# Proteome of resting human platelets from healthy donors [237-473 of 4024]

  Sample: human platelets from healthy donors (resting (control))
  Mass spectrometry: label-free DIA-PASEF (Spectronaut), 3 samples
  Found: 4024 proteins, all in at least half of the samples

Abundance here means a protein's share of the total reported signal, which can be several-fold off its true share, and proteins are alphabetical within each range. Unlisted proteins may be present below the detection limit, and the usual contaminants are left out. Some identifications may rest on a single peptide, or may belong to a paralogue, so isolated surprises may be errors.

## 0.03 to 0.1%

| symbol | accession | protein name |
| --- | --- | --- |
| ABHD16A | O95870 | Phosphatidylserine lipase ABHD16A |
| ABI1 | Q8IZP0 | Abl interactor 1 |
| ACLY | P53396 | ATP-citrate synthase |
| ACTBL2 | Q562R1 | Beta-actin-like protein 2 |
| ACTN2 | P35609 | Alpha-actinin-2 |
| ADAM10 | O14672 | Disintegrin and metalloproteinase domain-containing protein 10 |
| AHCY | P23526 | Adenosylhomocysteinase |
| AK2 | P54819 | Adenylate kinase 2, mitochondrial |
| AKR7A2 | O43488 | Aflatoxin B1 aldehyde reductase member 2 |
| AKR7L | Q8NHP1 | Aflatoxin B1 aldehyde reductase member 4 |
| ALOX12 | P18054 | Polyunsaturated fatty acid lipoxygenase ALOX12 |
| AMPD2 | Q01433 | AMP deaminase 2 |
| ANXA11 | P50995 | Annexin A11 |
| ANXA7 | P20073 | Annexin A7 |
| AP1M1 | Q9BXS5 | AP-1 complex subunit mu-1 |
| AP2A1 | O95782 | AP-2 complex subunit alpha-1 |
| ARAP1 | Q96P48 | Arf-GAP with Rho-GAP domain, ANK repeat and PH domain-containing protein 1 |
| ARCN1 | P48444 | Coatomer subunit delta |
| ARF4 | P18085 | ADP-ribosylation factor 4 |
| ARHGAP1 | Q07960 | Rho GTPase-activating protein 1 |
| ARHGAP45 | Q92619 | Rho GTPase-activating protein 45 |
| ARHGAP6 | O43182 | Rho GTPase-activating protein 6 |
| ARPC5 | O15511 | Actin-related protein 2/3 complex subunit 5 |
| ARRB1 | P49407 | Beta-arrestin-1 |
| ASAP1 | Q9ULH1 | Arf-GAP with SH3 domain, ANK repeat and PH domain-containing protein 1 |
| ATP2A1 | O14983 | Sarcoplasmic/endoplasmic reticulum calcium ATPase 1 |
| ATP5F1C | P36542 | ATP synthase F(1) complex subunit gamma, mitochondrial |
| ATP6V1A | P38606 | V-type proton ATPase catalytic subunit A |
| BCAP31 | P51572 | B-cell receptor-associated protein 31 |
| BIN1 | O00499 | Myc box-dependent-interacting protein 1 |
| BLMH | Q13867 | Bleomycin hydrolase |
| BLVRA | P53004 | Biliverdin reductase A |
| BTK | Q06187 | Tyrosine-protein kinase BTK |
| CA2 | P00918 | Carbonic anhydrase 2 |
| CAMK1 | Q14012 | Calcium/calmodulin-dependent protein kinase type 1 |
| CAPZA2 | P47755 | F-actin-capping protein subunit alpha-2 |
| CASS4 | Q9NQ75 | Cas scaffolding protein family member 4 |
| CCL5 | P13501 | C-C motif chemokine 5 |
| CCT2 | P78371 | T-complex protein 1 subunit beta |
| CCT3 | P49368 | T-complex protein 1 subunit gamma |
| CCT4 | P50991 | T-complex protein 1 subunit delta |
| CCT6A | P40227 | T-complex protein 1 subunit zeta |
| CCT6B | Q92526 | T-complex protein 1 subunit zeta-2 |
| CCT8 | P50990 | T-complex protein 1 subunit theta |
| CD36 | P16671 | Platelet glycoprotein 4 |
| CD84 | Q9UIB8 | SLAM family member 5 |
| CDC42 | P60953 | Cell division control protein 42 homolog |
| CENPE | Q02224 | Centromere-associated protein E |
| CLINT1 | Q14677 | Clathrin interactor 1 |
| CMTM6 | Q9NX76 | CKLF-like MARVEL transmembrane domain-containing protein 6 |
| CNDP2 | Q96KP4 | Cytosolic non-specific dipeptidase |
| CORO1B | Q9BR76 | Coronin-1B |
| COTL1 | Q14019 | Coactosin-like protein |
| CPT1A | P50416 | Carnitine O-palmitoyltransferase 1, liver isoform |
| CRKL | P46109 | Crk-like protein |
| CSK | P41240 | Tyrosine-protein kinase CSK |
| CYB5R1 | Q9UHQ9 | NADH-cytochrome b5 reductase 1 |
| DAB2 | P98082 | Disabled homolog 2 |
| DBN1 | Q16643 | Drebrin |
| DCTN2 | Q13561 | Dynactin subunit 2 |
| DDOST | P39656 | Dolichyl-diphosphooligosaccharide--protein glycosyltransferase 48 kDa subunit |
| DECR1 | Q16698 | 2,4-dienoyl-CoA reductase [(3E)-enoyl-CoA-producing], mitochondrial |
| DOK3 | Q7L591 | Docking protein 3 |
| DSTN | P60981 | Destrin |
| DYNLL1 | P63167 | Dynein light chain 1, cytoplasmic |
| EEF1G | P26641 | Elongation factor 1-gamma |
| EIF5A | P63241 | Eukaryotic translation initiation factor 5A-1 |
| EMD | P50402 | Emerin |
| EMILIN1 | Q9Y6C2 | EMILIN-1 |
| ENDOD1 | O94919 | Endonuclease domain-containing 1 protein |
| ERP29 | P30040 | Endoplasmic reticulum resident protein 29 |
| ESAM | Q96AP7 | Endothelial cell-selective adhesion molecule |
| ESYT1 | Q9BSJ8 | Extended synaptotagmin-1 |
| F2RL3 | Q96RI0 | Proteinase-activated receptor 4 |
| FAH | P16930 | Fumarylacetoacetase |
| FHOD1 | Q9Y613 | FH1/FH2 domain-containing protein 1 |
| FKBP1A | P62942 | Peptidyl-prolyl cis-trans isomerase FKBP1A |
| FLII | Q13045 | Protein flightless-1 homolog |
| FN1 | P02751 | Fibronectin |
| GDI1 | P31150 | Rab GDP dissociation inhibitor alpha |
| GET3 | O43681 | ATPase GET3 |
| GMPR | P36959 | GMP reductase 1 |
| GNA11 | P29992 | Guanine nucleotide-binding protein subunit alpha-11 |
| GNA14 | O95837 | Guanine nucleotide-binding protein subunit alpha-14 |
| GP6 | Q9HCN6 | Platelet glycoprotein VI |
| GPD2 | P43304 | Glycerol-3-phosphate dehydrogenase, mitochondrial |
| GPR107 | Q5VW38 | Protein GPR107 |
| GRB2 | P62993 | Growth factor receptor-bound protein 2 |
| GTPBP2 | Q9BX10 | GTP-binding protein 2 |
| HADHB | P55084 | Trifunctional enzyme subunit beta, mitochondrial |
| HK1 | P19367 | Hexokinase-1 |
| HPCAL1 | P37235 | Hippocalcin-like protein 1 |
| HPSE | Q9Y251 | Heparanase |
| HSD17B4 | P51659 | Peroxisomal multifunctional enzyme type 2 |
| HSP90AB1 | P08238 | Heat shock protein HSP 90-beta |
| HSPA9 | P38646 | Stress-70 protein, mitochondrial |
| HYOU1 | Q9Y4L1 | Hypoxia up-regulated protein 1 |
| IGHG1 | P01857 | Immunoglobulin heavy constant gamma 1 |
| IGKC | P01834 | Immunoglobulin kappa constant |
| INF2 | Q27J81 | Inverted formin-2 |
| ITGA2 | P17301 | Integrin alpha-2 |
| LBX2 | Q6XYB7 | Transcription factor LBX2 |
| LCP2 | Q13094 | Lymphocyte cytosolic protein 2 |
| LRBA | P50851 | Lipopolysaccharide-responsive and beige-like anchor protein |
| LRRC59 | Q96AG4 | Leucine-rich repeat-containing protein 59 |
| LRRFIP2 | Q9Y608 | Leucine-rich repeat flightless-interacting protein 2 |
| LY6G6F | Q5SQ64 | Lymphocyte antigen 6 complex locus protein G6f |
| LYN | P07948 | Tyrosine-protein kinase Lyn |
| LYPLA1 | O75608 | Acyl-protein thioesterase 1 |
| MAOB | P27338 | Amine oxidase [flavin-containing] B |
| MAPRE1 | Q15691 | Microtubule-associated protein RP/EB family member 1 |
| MAPRE2 | Q15555 | Microtubule-associated protein RP/EB family member 2 |
| MAVS | Q7Z434 | Mitochondrial antiviral-signaling protein |
| MED11 | Q9P086 | Mediator of RNA polymerase II transcription subunit 11 |
| MGLL | Q99685 | Monoglyceride lipase |
| MGST2 | Q99735 | Microsomal glutathione S-transferase 2 |
| MIF | P14174 | Macrophage migration inhibitory factor |
| MLEC | Q14165 | Malectin |
| MOB1B | Q7L9L4 | MOB kinase activator 1B |
| MPP1 | Q00013 | 55 kDa erythrocyte membrane protein |
| MT-CO2 | P00403 | Cytochrome c oxidase subunit 2 |
| MTCL2 | O94964 | Microtubule cross-linking factor 2 |
| MYADM | Q96S97 | Myeloid-associated differentiation marker |
| MYCT1 | Q8N699 | Myc target protein 1 |
| MYLK | Q15746 | Myosin light chain kinase, smooth muscle |
| NAP1L4 | Q99733 | Nucleosome assembly protein 1-like 4 |
| NAPA | P54920 | Alpha-soluble NSF attachment protein |
| NCKAP1 | Q9Y2A7 | Nck-associated protein 1 |
| NEXN | Q0ZGT2 | Nexilin |
| NHLRC2 | Q8NBF2 | NHL repeat-containing protein 2 |
| NID1 | P14543 | Nidogen-1 |
| NIPSNAP3A | Q9UFN0 | Protein NipSnap homolog 3A |
| NME1 | P15531 | Nucleoside diphosphate kinase A |
| NPEPPS | P55786 | Puromycin-sensitive aminopeptidase |
| OLA1 | Q9NTK5 | Obg-like ATPase 1 |
| PAFAH1B1 | P43034 | Platelet-activating factor acetylhydrolase IB subunit beta |
| PAFAH1B2 | P68402 | Platelet-activating factor acetylhydrolase IB subunit alpha2 |
| PARK7 | Q99497 | Parkinson disease protein 7 |
| PCBP1 | Q15365 | Poly(rC)-binding protein 1 |
| PDCD10 | Q9BUL8 | Programmed cell death protein 10 |
| PDE5A | O76074 | cGMP-specific 3',5'-cyclic phosphodiesterase |
| PDIA5 | Q14554 | Protein disulfide-isomerase A5 |
| PEBP1 | P30086 | Phosphatidylethanolamine-binding protein 1 |
| PFN3 | P60673 | Profilin-3 |
| PGM1 | P36871 | Phosphoglucomutase-1 |
| PGRMC1 | O00264 | Membrane-associated progesterone receptor component 1 |
| PHB1 | P35232 | Prohibitin 1 |
| PIP4K2A | P48426 | Phosphatidylinositol 5-phosphate 4-kinase type-2 alpha |
| PLEC | Q15149 | Plectin |
| PPP2R1A | P30153 | Serine/threonine-protein phosphatase 2A 65 kDa regulatory subunit A alpha isoform |
| PRDX1 | Q06830 | Peroxiredoxin-1 |
| PRDX4 | Q13162 | Peroxiredoxin-4 |
| PRKACA | P17612 | cAMP-dependent protein kinase catalytic subunit alpha |
| PRKAG1 | P54619 | 5'-AMP-activated protein kinase subunit gamma-1 |
| PRKCSH | P14314 | Glucosidase 2 subunit beta |
| PRKG1 | Q13976 | cGMP-dependent protein kinase 1 |
| PRUNE1 | Q86TP1 | Exopolyphosphatase PRUNE1 |
| PSMA1 | P25786 | Proteasome subunit alpha type-1 |
| PSTPIP2 | Q9H939 | Proline-serine-threonine phosphatase-interacting protein 2 |
| PTGS1 | P23219 | Prostaglandin G/H synthase 1 |
| PTPA | Q15257 | Serine/threonine-protein phosphatase 2A activator |
| PTPN12 | Q05209 | Tyrosine-protein phosphatase non-receptor type 12 |
| PTPRJ | Q12913 | Receptor-type tyrosine-protein phosphatase eta |
| PYGB | P11216 | Glycogen phosphorylase, brain form |
| PYGL | P06737 | Glycogen phosphorylase, liver form |
| PYGM | P11217 | Glycogen phosphorylase, muscle form |
| RAB14 | P61106 | Ras-related protein Rab-14 |
| RAB32 | Q13637 | Ras-related protein Rab-32 |
| RAB5C | P51148 | Ras-related protein Rab-5C |
| RAB6A | P20340 | Ras-related protein Rab-6A |
| RAB6B | Q9NRW1 | Ras-related protein Rab-6B |
| RAB8A | P61006 | Ras-related protein Rab-8A |
| RAC1 | P63000 | Ras-related C3 botulinum toxin substrate 1 |
| RAC2 | P15153 | Ras-related C3 botulinum toxin substrate 2 |
| RAD23B | P54727 | UV excision repair protein RAD23 homolog B |
| RALB | P11234 | Ras-related protein Ral-B |
| RDH11 | Q8TC12 | Retinol dehydrogenase 11 |
| RGS10 | O43665 | Regulator of G-protein signaling 10 |
| RHOA | P61586 | Transforming protein RhoA |
| ROCK2 | O75116 | Rho-associated protein kinase 2 |
| RPN1 | P04843 | Dolichyl-diphosphooligosaccharide--protein glycosyltransferase subunit 1 |
| S100A3 | P33764 | Protein S100-A3 |
| SAR1A | Q9NR31 | Small COPII coat GTPase SAR1A |
| SAR1B | Q9Y6B6 | Small COPII coat GTPase SAR1B |
| SELP | P16109 | P-selectin |
| SEPTIN11 | Q9NVA2 | Septin-11 |
| SEPTIN2 | Q15019 | Septin-2 |
| SERPINB6 | P35237 | Serpin B6 |
| SERPINB9 | P50453 | Serpin B9 |
| SH3BGRL | O75368 | Adapter SH3BGRL |
| SNAP23 | O00161 | Synaptosomal-associated protein 23 |
| ST13 | P50502 | Hsc70-interacting protein |
| STIM1 | Q13586 | Stromal interaction molecule 1 |
| STIP1 | P31948 | Stress-induced-phosphoprotein 1 |
| STK24 | Q9Y6E0 | Serine/threonine-protein kinase 24 |
| STX7 | O15400 | Syntaxin-7 |
| STXBP2 | Q15833 | Syntaxin-binding protein 2 |
| SYTL4 | Q96C24 | Synaptotagmin-like protein 4 |
| TALDO1 | P37837 | Transaldolase |
| TARS1 | P26639 | Threonine--tRNA ligase 1, cytoplasmic |
| TCP1 | P17987 | T-complex protein 1 subunit alpha |
| TKT | P29401 | Transketolase |
| TMED10 | P49755 | Transmembrane emp24 domain-containing protein 10 |
| TMEM40 | Q8WWA1 | Transmembrane protein 40 |
| TOR4A | Q9NXH8 | Torsin-4A |
| TPD52L2 | O43399 | Tumor protein D54 |
| TPP1 | O14773 | Tripeptidyl-peptidase 1 |
| TPP2 | P29144 | Tripeptidyl-peptidase 2 |
| TRIQK | Q629K1 | Triple QxxK/R motif-containing protein |
| TUBA3E | Q6PEY2 | Tubulin alpha-3E chain |
| TUBAL3 | A6NHL2 | Tubulin alpha chain-like 3 |
| TUBB3 | Q13509 | Tubulin beta-3 chain |
| TUFM | P49411 | Elongation factor Tu, mitochondrial |
| TWF2 | Q6IBS0 | Twinfilin-2 |
| TXNDC5 | Q8NBS9 | Thioredoxin domain-containing protein 5 |
| TXNL1 | O43396 | Thioredoxin-like protein 1 |
| UBA1 | P22314 | Ubiquitin-like modifier-activating enzyme 1 |
| UBA7 | P41226 | Ubiquitin-like modifier-activating enzyme 7 |
| UBASH3A | P57075 | Ubiquitin-associated and SH3 domain-containing protein A |
| UBASH3B | Q8TF42 | Ubiquitin-associated and SH3 domain-containing protein B |
| UBE2K | P61086 | Ubiquitin-conjugating enzyme E2 K |
| UBE2N | P61088 | Ubiquitin-conjugating enzyme E2 N |
| UBE3C | Q15386 | Ubiquitin-protein ligase E3C |
| UGGT1 | Q9NYU2 | UDP-glucose:glycoprotein glucosyltransferase 1 |
| UGP2 | Q16851 | UTP--glucose-1-phosphate uridylyltransferase |
| VAMP8 | Q9BV40 | Vesicle-associated membrane protein 8 |
| VAPA | Q9P0L0 | Vesicle-associated membrane protein-associated protein A |
| VAPB | O95292 | Vesicle-associated membrane protein-associated protein B/C |
| VDAC1 | P21796 | Non-selective voltage-gated ion channel VDAC1 |
| VDAC2 | P45880 | Non-selective voltage-gated ion channel VDAC2 |
| VPS35 | Q96QK1 | Vacuolar protein sorting-associated protein 35 |
| VPS4B | O75351 | Vacuolar protein sorting-associated protein 4B |
| VTN | P04004 | Vitronectin |
| WBP2 | Q969T9 | WW domain-binding protein 2 |
| WDR44 | Q5JSH3 | WD repeat-containing protein 44 |
| WIPF1 | O43516 | WAS/WASL-interacting protein family member 1 |
| YARS1 | P54577 | Tyrosine--tRNA ligase, cytoplasmic |